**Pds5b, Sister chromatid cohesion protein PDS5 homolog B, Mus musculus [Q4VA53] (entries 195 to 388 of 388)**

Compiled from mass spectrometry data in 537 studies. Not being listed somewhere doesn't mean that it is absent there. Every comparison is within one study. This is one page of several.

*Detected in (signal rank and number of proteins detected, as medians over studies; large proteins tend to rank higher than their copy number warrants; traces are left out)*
- thoracic aorta | #2900 of 7900 (1 study)
- Hoxb8-FL cells | #1700 of 2600 (1 study)
- brown adipose tissue | #2500 of 6000 (5 studies, 1500 to 2600)
- Paneth cells | #2200 of 4600 (1 study)
- kidney medullary cells | #2100 of 4200 (1 study)
- intestinal epithelial cells | #2800 of 7300 (1 study)
- distal colon | #2600 of 6000 (1 study)
- large intestine | #2900 of 7300 (1 study)
- reprogrammed hepatocytes | #2100 of 3800 (1 study)
- activated splenocytes | #2400 of 5000 (1 study)
- testis | #2800 of 6600 (6 studies, 2400 to 3800)
- GT1-7 cells | #2100 of 3700 (1 study)
- sciatic nerve | #2800 of 6700 (4 studies, 2100 to 3600)
- tenocytes | #2700 of 6200 (1 study)
- macrophages | #2600 of 5500 (2 studies, 2200 to 2900)
- C2C12 cells | #2800 of 6100 (2 studies, 2400 to 3100)
- pericytes | #2500 of 5000 (1 study)
- intestine | #3100 of 7600 (3 studies, 2900 to 3300)
- dorsal root ganglion | #3200 of 7900 (3 studies, 720 to 3200)
- paw skin | #3000 of 6900 (2 studies, 2800 to 3200)
- osteoclasts | #2100 of 3400 (1 study)
- hippocampal neurons | #3100 of 7300 (2 studies, 2700 to 3500)
- hippocampus | #2700 of 5500 (16 studies, middle half 2100 to 3600)
- quadriceps muscle | #2400 of 4200 (2 studies, 1600 to 3200)
- hippocampal CA pyramidal cell layer | #2300 of 3800 (1 study)
- splenic red pulp macrophages | #3000 of 6400 (1 study)
- striatum | #2800 of 5800 (6 studies, 1300 to 3800)
- intestinal organoids | #2700 of 5300 (2 studies, 1900 to 3500)
- NCU10K cells | #2300 of 3600 (1 study)
- cortico-hippocampal neurons | #2400 of 4000 (1 study)
- cultured microglia | #3200 of 7000 (1 study)
- small intestine epithelium | #2700 of 4900 (1 study)
- astrocytes | #3300 of 6800 (2 studies, 2900 to 3600)
- kidney tubules | #3100 of 6100 (2 studies, 2300 to 3900)
- epididymal white adipose tissue | #3000 of 5500 (4 studies, 2100 to 4300)
- right atrium | #3000 of 5500 (2 studies, 2700 to 3300)
- left atrium | #3000 of 5300 (2 studies, 2600 to 3300)
- small intestine | #3200 of 6000 (2 studies, 2900 to 3600)
- calvarial osteoblasts | #2900 of 4800 (1 study)
- gonadal adipose tissue | #3400 of 6400 (1 study)
- right ventricle | #3000 of 5000 (2 studies, 2600 to 3400)
- cardiomyocytes | #3200 of 5800 (2 studies, 3000 to 3400)
- soleus muscle | #3100 of 5000 (3 studies, 2800 to 3400)
- pancreas | #3800 of 7400 (2 studies, 3500 to 4000)
- prefrontal cortex | #3100 of 5100 (3 studies, 2400 to 3100)
- pancreatic cancer organoids | #3200 of 5100 (1 study)
- hypothalamus | #3600 of 6700 (4 studies, 3300 to 4400)
- cecum | #2900 of 4200 (1 study)
- cultured hippocampal neurons | #3100 of 4400 (1 study)
- left ventricle | #3400 of 4900 (3 studies, 2600 to 3500)
- cortex | #3900 of 6700 (1 study)

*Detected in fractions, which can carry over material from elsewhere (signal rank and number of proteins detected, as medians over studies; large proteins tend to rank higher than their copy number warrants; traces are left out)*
- embryonic fibroblasts, chromatin gradient fraction 2 | #38 of 1900 (1 study)
- early differentiated embryonic stem cells, chromatin | #180 of 4200 (1 study)
- liver, pericentric heterochromatin | #130 of 2100 (1 study)
- forebrain excitatory neurons, nucleus | #140 of 2100 (1 study)
- brain, pericentric heterochromatin | #180 of 2800 (1 study)
- leptotene/zygotene spermatocytes, chromatin | #180 of 1700 (1 study)
- liver, nucleus | #240 of 2800 (1 study)
- pluripotent stem cells, chromatin | #420 of 5600 (1 study)
- epiblast stem cells, chromatin | #380 of 4000 (1 study)
- C2C12 cells, nucleus | #520 of 5800 (1 study)
- embryonic stem cells, nuclear extract | #420 of 3200 (2 studies, 410 to 430)
- embryonic stem cells, chromatin | #460 of 3400 (6 studies, 320 to 560)
- embryonic stem cells, nucleus | #700 of 4900 (2 studies, 360 to 1000)
- brain, nucleus | #620 of 3100 (1 study)
- retina outer nuclear layer, outer nuclear layer | #650 of 3200 (1 study)
- embryonic stem cells, mitotic chromosomes | #720 of 3100 (1 study)
- stem cells, chromatin | #880 of 4600 (1 study)
- pancreas, soluble fraction | #860 of 4000 (1 study)
- dermal microvascular endothelial cells, extracellular vesicles | #830 of 3300 (1 study)
- MH-S cells, extracellular vesicles | #1000 of 4300 (1 study)
- brown adipose tissue, mitochondria | #1200 of 4300 (1 study)
- heart left ventricle, soluble fraction | #1400 of 5500 (1 study)
- bone marrow, membranes | #1900 of 8500 (1 study)
- bone marrow, cytoplasm | #1800 of 7300 (1 study)
- cerebral cortex, synaptoneurosomes | #2000 of 8600 (1 study)
- liver, nuclear extract | #1700 of 6500 (1 study)
- lung, nuclear extract | #1900 of 7400 (1 study)
- gonadal white adipocytes, culture medium | #2000 of 6900 (1 study)
- brain microvessels, microvascular fragments | #2400 of 9100 (1 study)

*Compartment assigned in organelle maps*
- nucleus | kidney, liver

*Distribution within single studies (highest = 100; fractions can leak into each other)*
- glomerular endothelial cells 100, mesangial cells 73, podocytes 43
- microglia 100, BV-2 cells 20, cultured microglia 18
- cerebellum 100, hippocampus 36, cerebral cortex 30
- lung 100, bone marrow 78, spleen 65, heart 54, down to skeletal muscle 31
- sciatic nerve 100, paw skin 60, dorsal root ganglion 55, dorsal spinal cord 32
- fractions of neural stem cells: cytosol 100, nucleus 50, whole 27
- cerebellum 100, olfactory bulb 64, septum 38, tectum 37, down to frontal cortex 30
- fractions of 4T1 cells: small extracellular vesicles 100, large extracellular vesicles 56, blebbisomes 38, 2800 g pellet 34

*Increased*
- secreted proteins in concentrated culture supernatant of mouse 9091 pancreatic cancer cells | trametinib plus nintedanib (7 days) vs untreated | 2.8× (n=3)
- mouse embryonic fibroblasts and early iPSC colonies during reprogramming with Yamanaka factors | CYLD-deficient vs wild-type, day 4 of reprogramming | 1.7× (n=3)
- chromatin purified by SPACE from 46C mouse embryonic stem cells | 2i + LIF medium vs serum + LIF medium | 1.5× (n=2)
- left ventricular heart tissue of mice with cardiomyocyte-selective Rhot1/2 deletion or controls | cardiomyocyte Rhot1/2 knockout vs control, at 4 weeks of age | 1.6× (n=6)
- hippocampus of adult mice | type 2 diabetes (DMSO vehicle) vs healthy control | 3.3× (n=4)
- kidney of adult mice | unilateral ureteral obstruction vs sham operation | 4.3× (n=5)
- extracted fraction of kidneys from mice | Pkd1nl/nl vs wild type | 5.9× (n=4)

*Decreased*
- primary B cells from mouse lymph nodes, activated in culture | LPS + IL-4 stimulation vs naive | 2.1× (n=3)
- primary B cells from mouse lymph nodes | activated vs naive | 2.5× (n=3)
- CD19+ B cells sorted from lymph nodes of adult C57BL/6 mice | LPS and IL-4 (24 h) vs naive | 1.8× (n=3)
- B cells purified from lymph nodes of adult C57BL/6 mice | anti-CD40 (40 h) vs naive | 1.9× (n=3)
- B cells purified from lymph nodes of adult C57BL/6 mice | anti-CD40 + IL-4 (40 h) vs naive | 2.2× (n=3)
- B cells purified from lymph nodes of adult C57BL/6 mice | anti-IgM (40 h) vs naive | 2.2× (n=3)
- B cells purified from lymph nodes of adult C57BL/6 mice | anti-IgM + anti-CD40 (40 h) vs naive | 2.4× (n=3); this study has 2 more such comparisons
- CD8+ T cells from wild-type mice | CD3/CD28 stimulation for 48 h vs not stimulated, Foxk1 knockout | 1.7× (n=4)
- mouse embryonic stem cell-derived gastruloids | 48 h vs 0 h | 1.6× (n=3)
- heart tissue of mice | heterozygous Chchd10 mutant knock-in vs wild type | 1.4× (n=4)
- mouse Hepa1-6 hepatoma cells | 6-AN/Cys@ZIF-8 (24 h) vs untreated | 2.1× (n=4)
- kidney of C57BL/6J mice | 4 weeks vs 1 week of age | 1.8× (n=10)
- whole lenses of postnatal day 1 C57BL/6J mice vs whole lenses of embryonic day 15.5 C57BL/6J mice | postnatal day 1 vs embryonic day 15.5, wild type | 1.4× (n=3)
- mouse macrophages in culture | Neisseria OMVs (50 µg/mL, 24 h) vs PBS | 1.5× (n=3)
- cultured primary mouse mast cells | IL-4 vs untreated | 1.5× (n=4)
- cultured primary mouse mast cells | IgE and IL-4 vs untreated | 1.9× (n=4)
- cultured primary mouse mast cells | IgE and IL-33 vs untreated | 1.6× (n=4)
- cultured primary mouse mast cells | IL-4 and IL-33 vs untreated | 2.4× (n=4)
- cultured primary mouse mast cells | IgE, IL-4 and IL-33 vs untreated | 2.5× (n=4)
- mouse NIH-3T3 fibroblasts | valinomycin vs vehicle | 2.1× (n=3)
- pancreatic islets of female mice | beta-cell Vps41 knockout vs floxed control | 1.6× (n=3)
- phagosomes isolated from RAW264.7 mouse macrophages | IFN-γ activation vs resting | quantified only in resting (n=3)
- sciatic nerve of C57BL/6J mice | 14-week-old vs 4-week-old females | 1.5× (n=3)

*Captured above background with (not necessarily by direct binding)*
- brain tissue of wild-type and R6/2 Huntington's disease model mice, co-immunoprecipitation | anti-RBM5 rabbit antibody pull-down vs no-antibody control, wild type | quantified only in WT RBM5 rabbit Ab (n=4)
- streptavidin pull-downs of BirA*-fusion proximity labeling in mouse embryonic fibroblasts (MEFs) | BirA*-Roquin-1 pull-down vs BirA* alone | 17× (n=4)
- streptavidin pull-downs of EdU-labelled DNA-bound proteins from murine polyomavirus-infected C57 mouse embryonic fibroblasts | EdU pulse vs DMSO control, harvested immediately | 87× (n=5)
- streptavidin pull-downs of EdU-labelled DNA-bound proteins from murine polyomavirus-infected C57 mouse embryonic fibroblasts | EdU pulse-chase (2 h) vs DMSO control with 2 h chase | 42× (n=5)
- streptavidin pull-downs of nuclear lysates from mouse embryonic stem cells expressing BASU-tagged constructs | MBD1 MBD reader-BASU pull-down vs nuclear BASU alone | 2.3× (n=4)
- mitotic lysate pellet of metaphase-arrested mouse E14Tg2a embryonic stem cells | flow-sorted mitotic chromosomes vs mitotic lysate pellet | 4.5× (n=3)
- anti-GR chromatin pull-downs from liver of mice on a high-fat diet vs anti-IgG chromatin pull-downs from liver of mice on a high-fat diet | GR ChIP vs IgG ChIP, high-fat diet | quantified only in HF GR (n=3)
- streptavidin pull-downs of biotinylated proteins from S-phase synchronized mouse NIH3T3 cells | MCM2-TurboID pull-down vs control | quantified only in MCM2 (n=2)
- streptavidin pull-downs of biotinylated proteins from S-phase synchronized mouse NIH3T3 cells | POLE3-TurboID pull-down vs control | quantified only in POLE3 (n=2)
- streptavidin pull-downs of biotinylated proteins from S-phase synchronized mouse NIH3T3 cells | POLE4-TurboID pull-down vs control | quantified only in POLE4 (n=2)
- immunoprecipitates from mouse olfactory bulb extract | anti-α1 IP vs anti-Gria2/3 control IP | 2.7× (n=4)

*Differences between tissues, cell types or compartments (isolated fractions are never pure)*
- Mus musculus | brain capillary fraction vs whole brain lysate | 2.6× higher (n=4)
- Mus musculus | isolated brain endothelial cells vs full brain tissue | 4.5× higher (n=4)
- Mus musculus | cerebellum vs frontal cortex | 3.2× higher (n=8)
- Mus musculus | dentate gyrus granule cells vs CA pyramidal cells | 3.8× higher (n=2)
- Mus musculus | dorsal spinal cord vs dorsal root ganglia | 1.7× lower (n=6)
- fractions of E14 mouse embryonic stem cells | nuclear extract vs cytosolic fraction | 24× higher (n=2)
- Mus musculus nuclear extract | kidney vs liver, ZT4 | 1.7× lower (n=3)
- Mus musculus nuclear extract | lung vs liver, ZT7 | 1.5× lower (n=3)
- mouse neural stem cells | nucleus vs whole cell input | 1.9× higher (n=4)
- mouse neural stem cells | nucleus vs cytosol | 1.7× lower (n=4)
- Mus musculus | podocytes vs endothelial cells | 2.2× lower (n=5)
- Mus musculus | outer nuclear layer vs photoreceptor segments, in control mice | 6.2× higher (n=6)
- Mus musculus T-cell blasts | TIS vs parental cell lysate | 3.8× lower (n=3)
- Mus musculus T-cell blasts | exosomes vs parental cell lysate | 14× lower (n=3)
- Mus musculus T-cell blasts | TIS vs parental cell lysate | 6.1× lower (n=3)
- Mus musculus T-cell blasts | exosomes vs parental cell lysate | 2.5× lower (n=3)

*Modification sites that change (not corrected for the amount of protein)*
- S1162 phosphorylation (Q4VA53): mouse 3T3-L1 adipocytes differentiated in culture | LY2090314 (100 nM, 20 min) vs DMSO | 1.5× lower (n=4)
- S1162 phosphorylation (Q4VA53): mouse 3T3-L1 adipocytes differentiated in culture | dexamethasone vs untreated, both insulin-stimulated | 1.6× lower (n=4)
- S1162 phosphorylation (Q4VA53): mouse 3T3-L1 adipocytes differentiated in culture | dexamethasone vs untreated, both unstimulated | 1.6× lower (n=4)
- S1162 phosphorylation (Q4VA53): mouse Ba/F3 pro-B cells expressing JAK2 | ruxolitinib and EPO vs EPO alone, wild-type JAK2 | 1.8× higher (n=4)
- S1162 phosphorylation (Q4VA53): mouse Ba/F3 cells expressing FLT3-ITD with the insertion in the juxtamembrane domain | quizartinib (24 h) vs untreated | 2.3× higher (n=4)
- S1162 phosphorylation (Q4VA53): ULK1/ULK2 double knockout mouse embryonic fibroblasts | HBSS starvation (1 h) vs fed DMEM, in ULK1-re-expressing cells | 2.1× higher (n=5)
- S1162 phosphorylation (Q4VA53): mouse embryonic stem cells (E14TG2a) differentiated towards epiblast-like cells | 72 h of epiblast-like cell induction vs untreated | 3.2× higher (n=4)
- S1162 phosphorylation (Q4VA53): striatum of mice | low dose SKF vs vehicle | quantified only in vehicle (n=4)
- S1166 phosphorylation (Q4VA53): mouse 3T3-L1 adipocytes differentiated in culture | dexamethasone vs untreated, both insulin-stimulated | 1.7× lower (n=4)
- S1166 phosphorylation (Q4VA53): mouse 3T3-L1 adipocytes differentiated in culture | dexamethasone vs untreated, both unstimulated | 1.7× lower (n=4)
- S1166 phosphorylation (Q4VA53): mouse Ba/F3 pro-B cells expressing JAK2 | ruxolitinib and EPO vs EPO alone, wild-type JAK2 | 1.8× higher (n=4)
- S1166 phosphorylation (Q4VA53): ULK1/ULK2 double knockout mouse embryonic fibroblasts | HBSS starvation (1 h) vs fed DMEM, in ULK1-re-expressing cells | 2× lower (n=5)
- S1176 phosphorylation (Q4VA53): mouse 3T3-L1 adipocytes differentiated in culture | insulin (100 nM, 10 min) vs no insulin, in control cells | 1.8× higher (n=6)
- S1176 phosphorylation (Q4VA53): mouse 3T3-L1 adipocytes differentiated in culture | insulin (100 nM, 10 min) vs no insulin, in TNF-treated cells | 2.7× higher (n=4)
- S1176 phosphorylation (Q4VA53): mouse Ba/F3 cells expressing FLT3-ITD with the insertion in the juxtamembrane domain | quizartinib (24 h) vs untreated | 2× lower (n=4)
- S1176 phosphorylation (Q4VA53): ULK1/ULK2 double knockout mouse embryonic fibroblasts | HBSS starvation (1 h) vs fed DMEM, in ULK1-re-expressing cells | 1.6× lower (n=5)
- S1177 phosphorylation (Q4VA53): mouse Ba/F3 cells expressing FLT3-ITD with the insertion in the juxtamembrane domain | quizartinib (24 h) vs untreated | 2.8× lower (n=4)
- S1177 phosphorylation (Q4VA53): Erk1-knockout, Erk2-null mouse embryonic stem cells expressing analogue-sensitive Erk2 Q103A and inducible cRAF-ErT2 | 4OHT induction of cRAF-ErT2 (2 h) vs non-induced, both with DMSO | 2.4× higher (n=3)
- S1182 phosphorylation (Q4VA53): 3T3-L1 adipocytes differentiated in culture from fibroblasts | insulin stimulation vs no insulin, both untreated | 2× lower (n=4)
- S1182 phosphorylation (Q4VA53): mouse 3T3-L1 adipocytes differentiated in culture | insulin (100 nM, 10 min) vs no insulin, in control cells | 2× higher (n=6)
- S1182 phosphorylation (Q4VA53): mouse 3T3-L1 adipocytes differentiated in culture | chronic insulin vs untreated, both insulin-stimulated | 4.2× lower (n=4)
- S1182 phosphorylation (Q4VA53): mouse Ba/F3 cells expressing FLT3-ITD with the insertion in the juxtamembrane domain | quizartinib (24 h) vs untreated | 2.2× lower (n=4)
- S1255 phosphorylation (Q4VA53): mouse Ba/F3 pro-B cells expressing JAK2 | EPO vs untreated, wild-type JAK2 | 2.2× higher (n=4)
- S1257 phosphorylation (Q4VA53): mouse Ba/F3 pro-B cells expressing JAK2 | JAK2 V617F vs wild-type JAK2, both untreated | 3× higher (n=4)
- S1257 phosphorylation (Q4VA53): mouse Ba/F3 pro-B cells expressing JAK2 | EPO vs untreated, wild-type JAK2 | 5.3× higher (n=4)
- S1257 phosphorylation (Q4VA53): mouse NIH3T3 cell clones stably expressing human Erk1 | day 3 vs day 1 after plating, Erk1 R84H | 2.2× higher (n=3)
- S1281 phosphorylation (Q4VA53): mouse 3T3-L1 adipocytes differentiated in culture | chronic insulin vs untreated, both insulin-stimulated | 1.9× lower (n=4)
- S1281 phosphorylation (Q4VA53): mouse Ba/F3 pro-B cells expressing JAK2 | ruxolitinib and EPO vs EPO alone, wild-type JAK2 | 2.1× lower (n=4)
- S1281 phosphorylation (Q4VA53): mouse NMuMG mammary epithelial cells stably expressing the indicated construct | Fgfr2 lacking exon 18 overexpression vs GFP | 1.7× lower (n=4)
- S1356 phosphorylation (Q4VA53): mouse 3T3-L1 adipocytes differentiated in culture | chronic insulin vs untreated, both insulin-stimulated | 1.7× lower (n=4)
- S1356 phosphorylation (Q4VA53): mouse Ba/F3 pro-B cells expressing JAK2 | ruxolitinib and EPO vs EPO alone, wild-type JAK2 | 3.5× higher (n=4)
- S1356 phosphorylation (Q4VA53): mouse embryonic stem cells (E14TG2a) differentiated towards epiblast-like cells | 72 h of epiblast-like cell induction vs untreated | 1.7× lower (n=4)
- S1367 phosphorylation (Q4VA53): mouse 3T3-L1 adipocytes differentiated in culture | chronic insulin vs untreated, both insulin-stimulated | 2.8× lower (n=4)
- S1381 phosphorylation (Q4VA53): mouse 3T3-L1 adipocytes differentiated in culture | chronic insulin vs untreated, both insulin-stimulated | 1.8× lower (n=4)
- S1381 phosphorylation (Q4VA53): mouse Ba/F3 pro-B cells expressing JAK2 | JAK2 V617F vs wild-type JAK2, both untreated | 1.7× lower (n=4)
- S1381 phosphorylation (Q4VA53): mouse Ba/F3 pro-B cells expressing JAK2 | EPO vs untreated, wild-type JAK2 | 1.6× lower (n=4)
- S1381 phosphorylation (Q4VA53): mouse NMuMG mammary epithelial cells stably expressing the indicated construct | Fgfr2 lacking exon 18 overexpression vs GFP | 1.6× lower (n=4)
- T1121 phosphorylation (Q4VA53): ULK1/ULK2 double knockout mouse embryonic fibroblasts | HBSS starvation (1 h) vs fed DMEM, in ULK1-re-expressing cells | 2.8× lower (n=5)
- T1121 phosphorylation (Q4VA53): mouse NIH3T3 cell clones stably expressing human Erk1 | day 3 vs day 1 after plating, wild-type Erk1 | 4.6× lower (n=3)
- T1121 phosphorylation (Q4VA53): mouse NIH3T3 cell clones stably expressing human Erk1 | day 3 vs day 1 after plating, Erk1 R84H | 4.4× lower (n=3)
- T1121 phosphorylation (Q4VA53): mouse NIH3T3 cell clones stably expressing human Erk1 | day 3 vs day 1 after plating, Erk1 R84S | 2.6× lower (n=3)
- T1368 phosphorylation (Q4VA53): mouse 3T3-L1 adipocytes differentiated in culture | TNF vs untreated, both unstimulated | 3.5× higher (n=4)
- T1368 phosphorylation (Q4VA53): mouse Ba/F3 cells expressing FLT3-ITD with the insertion in the juxtamembrane domain | quizartinib (24 h) vs untreated | 2.3× lower (n=4)
- T1368 phosphorylation (Q4VA53): ULK1/ULK2 double knockout mouse embryonic fibroblasts | HBSS starvation (1 h) vs fed DMEM, in ULK1-re-expressing cells | 2× lower (n=5)
- T1368 phosphorylation (Q4VA53): mouse embryonic stem cells (E14TG2a) differentiated towards epiblast-like cells | 72 h of epiblast-like cell induction vs untreated | 1.9× lower (n=4)
- T1368 phosphorylation (Q4VA53): mouse mammary tumour cells with a conditional p38a (Mapk14) allele, SILAC-labelled cultures, phosphopeptide-enriched | p38a deletion (4-hydroxytamoxifen) vs ethanol vehicle | 1.6× lower (n=7)
- T1368 phosphorylation (Q4VA53): mouse NIH3T3 cell clones stably expressing human Erk1 | day 3 vs day 1 after plating, Erk1 R84H | 2× lower (n=3)
- Y1187 phosphorylation (Q4VA53): Erk1-knockout, Erk2-null mouse embryonic stem cells expressing analogue-sensitive Erk2 Q103A and inducible cRAF-ErT2 | 4OHT induction of cRAF-ErT2 (2 h) vs non-induced, both with DMSO | 2.7× higher (n=3)